Tol-Pal system protein TolQ (tolQ), Pseudomonas aeruginosa

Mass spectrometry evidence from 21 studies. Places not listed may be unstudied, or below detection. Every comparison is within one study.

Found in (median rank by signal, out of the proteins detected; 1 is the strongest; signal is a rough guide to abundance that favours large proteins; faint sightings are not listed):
cultured cells (Pseudomonas aeruginosa with Pseudomonas phage WCHPA-P1) — #140 of 3400 (1 study)
pellicle biofilm — #310 of 1800 (1 study)
cultured cells (Pseudomonas aeruginosa with Pseudomonas phage phiKZ) — #410 of 3000 (2 studies, 330 to 490)
intracellular in epithelial cells (Pseudomonas aeruginosa with Homo sapiens) — #490 of 4200 (1 study)
cultured cells — #460 of 2700 (16 studies, middle half 310 to 610)

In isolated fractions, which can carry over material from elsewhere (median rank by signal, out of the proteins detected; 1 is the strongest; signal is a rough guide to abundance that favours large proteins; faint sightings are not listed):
cultured cells, membranes — #230 of 3600 (1 study)
cultured cells, extracellular vesicles — #210 of 1200 (1 study)

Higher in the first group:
Pseudomonas aeruginosa clinical isolate LESB58 grown in cation-adjusted Mueller-Hinton broth; carbenicillin (4 h) vs untreated 4 h control: 3× (n=4)

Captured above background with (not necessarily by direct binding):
probe-labelled, biotin-enriched proteins from Pseudomonas aeruginosa PAO1 cells; heme probe IW02 vs DMSO: 2.3× (n=4)